== kcmf-1 (E3 ubiquitin-protein ligase kcmf-1) in Caenorhabditis elegans ==

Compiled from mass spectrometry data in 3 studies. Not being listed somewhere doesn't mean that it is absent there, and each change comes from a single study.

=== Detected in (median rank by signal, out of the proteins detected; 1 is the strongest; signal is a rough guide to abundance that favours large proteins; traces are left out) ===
whole animal	no. 2500 of 4300 (1 study)
whole organism	no. 3000 of 4500 (1 study)
L4 larva	no. 4000 of 6000 (1 study)